# CDKN1A interacting zinc finger protein 1 (Ciz1) in Mus musculus

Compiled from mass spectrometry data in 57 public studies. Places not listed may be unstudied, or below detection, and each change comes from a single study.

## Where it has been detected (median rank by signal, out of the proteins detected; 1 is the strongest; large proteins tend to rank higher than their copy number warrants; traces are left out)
- hepatoma cells [#1900 of 8600 (1 study)]
- preMegE bone marrow progenitors [#2000 of 4200 (1 study)]
- preCFU-E bone marrow progenitors [#2200 of 4400 (1 study)]
- T cells [#2900 of 6100 (1 study)]
- MH22a cells [#3000 of 6300 (1 study)]
- induced regulatory T cells [#2400 of 3800 (1 study)]
- B cells [#3200 of 6800 (2 studies, 3100 to 3300)]
- CD8+ T cells [#3300 of 7100 (3 studies, 3200 to 4200)]
- lymph node T cells [#3300 of 7000 (1 study)]
- NSC-34 cells [#3200 of 6300 (1 study)]
- posterior presomitic mesoderm [#3400 of 7400 (1 study)]
- IMG microglial cells [#3600 of 8300 (1 study)]
- Th2 cells [#3400 of 7200 (2 studies, 3200 to 3600)]
- activated B cells [#3600 of 7800 (2 studies, 3500 to 3600)]
- CD4+ T cells [#3400 of 7100 (6 studies, 3200 to 4000)]
- anterior presomitic mesoderm [#3600 of 7500 (1 study)]
- naive CD8+ T cells [#2800 of 4300 (1 study)]
- mast cells [#3500 of 6600 (1 study)]
- heart [#3100 of 4900 (1 study)]
- mIMCD-3 cells [#3100 of 4700 (1 study)]
- kidney medullary cells [#2900 of 4200 (1 study)]
- pancreatic epithelial cells [#3300 of 5400 (1 study)]
- MIN6 cells [#4100 of 8300 (1 study)]
- somites [#3900 of 7500 (1 study)]
- marginal zone B cells [#3200 of 4900 (1 study)]
- splenic marginal zone B cells [#3200 of 4900 (1 study)]
- blood progenitor cells [#4200 of 8300 (1 study)]
- spleen B cells [#3600 of 5900 (2 studies, 3500 to 3700)]
- retina [#3600 of 5800 (1 study)]
- head [#3600 of 5800 (1 study)]
- pluripotent stem cells [#4100 of 7000 (1 study)]
- lung [#4900 of 9700 (1 study)]
- microglia [#4000 of 6700 (2 studies, 3900 to 4200)]
- neural progenitor cells [#4100 of 6300 (1 study)]
- ML-1 cells [#4300 of 7000 (1 study)]
- embryonic fibroblasts [#4500 of 7300 (2 studies, 4500 to 4600)]
- cortical neurons [#4600 of 7300 (2 studies, 3800 to 5400)]
- podocytes [#4800 of 7400 (1 study)]
- hippocampus [#4700 of 6800 (1 study)]
- thymus [#5100 of 8000 (1 study)]
- spleen [#5000 of 7300 (2 studies, 3900 to 6000)]
- glomeruli [#6100 of 9700 (1 study)]
- BV-2 cells [#5600 of 8100 (1 study)]
- brain [#5900 of 8700 (2 studies, 4900 to 6800)]
- primary neurons [#6200 of 9200 (1 study)]

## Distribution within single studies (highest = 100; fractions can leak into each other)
- microglia 100, BV-2 cells 35, cultured microglia 3

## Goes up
- rapamycin vs no rapamycin, both with anti-IgM + anti-CD40 + IL-4 [primary B cells from mouse lymph nodes, activated in culture]: 2x (n=3)
- MYCi361 vs untreated, both activated [primary B cells from mouse lymph nodes]: 2x (n=3)
- Usp30 knockout vs wild type, both restimulated with anti-CD3 for 4.5 h [in vitro activated cytotoxic T lymphocytes from mouse, maintained in IL-2]: 1.6x (n=4)
- Usp30 knockout vs wild type, both restimulated with anti-CD3 for 4.5 h plus cycloheximide [in vitro activated cytotoxic T lymphocytes from mouse, maintained in IL-2]: 1.6x (n=4)
- CYLD-deficient vs wild-type, day 4 of reprogramming [mouse embryonic fibroblasts and early iPSC colonies during reprogramming with Yamanaka factors]: 2x (n=3)
- 120 h vs 0 h [mouse embryonic stem cell-derived gastruloids]: quantified only in 120 h (n=3)
- wild-type Citrobacter rodentium infection vs uninfected [intestinal epithelial cells isolated from the colon of mice]: 1.4x (n=2)

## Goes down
- LPS + IL-4 stimulation vs naive [primary B cells from mouse lymph nodes, activated in culture]: 1.8x (n=3)
- activated vs naive [primary B cells from mouse lymph nodes]: 3.6x (n=3)
- anti-CD40 + IL-4 (40 h) vs naive [B cells purified from lymph nodes of adult C57BL/6 mice]: 2.1x (n=3)
- anti-IgM (40 h) vs naive [B cells purified from lymph nodes of adult C57BL/6 mice]: 2.4x (n=3)
- anti-IgM + anti-CD40 (40 h) vs naive [B cells purified from lymph nodes of adult C57BL/6 mice]: 2.5x (n=3)
- anti-IgM + anti-CD40 + IL-4 (40 h) vs naive [B cells purified from lymph nodes of adult C57BL/6 mice]: 2.4x (n=3)
- anti-IgM + IL-4 (40 h) vs naive [B cells purified from lymph nodes of adult C57BL/6 mice]: 2.8x (n=3)
- CD3/CD28 activation for 48 h vs non-stimulated, empty vector [primary CD4+ T cells from mice transduced with an empty vector]: 1.7x (n=4)
- 24 h of epiblast-like cell induction vs untreated [mouse embryonic stem cells (E14TG2a) differentiated towards epiblast-like cells]: 1.8x (n=4)
- Slc6a6 (TauT) knockout vs wild type [Lin-negative leukemia stem cells sorted from spleens of leukemic mice]: 1.8x (n=5)

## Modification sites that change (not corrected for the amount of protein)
- S174 phosphorylation (Q70KX6): 450 mOsm/l medium vs 350 mOsm/l control, both at 37 °C [quiescent primary lung fibroblasts from mice, grown to confluence in culture]: 2.3x lower (n=2)
- S174 phosphorylation (Q70KX6): 32 °C vs 37 °C, both in 350 mOsm/l medium [quiescent primary lung fibroblasts from mice, grown to confluence in culture]: 1.4x higher (n=2)
- S648 phosphorylation (Q70KX6): 450 mOsm/l medium vs 350 mOsm/l control, both at 37 °C [quiescent primary lung fibroblasts from mice, grown to confluence in culture]: 1.6x lower (n=2)
- S693 phosphorylation (Q70KX6): 450 mOsm/l medium vs 350 mOsm/l control, both at 37 °C [quiescent primary lung fibroblasts from mice, grown to confluence in culture]: 1.7x lower (n=2)
- T529 phosphorylation (Q8VEH2): HBSS starvation (1 h) vs fed DMEM, in ULK1-re-expressing cells [ULK1/ULK2 double knockout mouse embryonic fibroblasts]: 1.8x lower (n=5)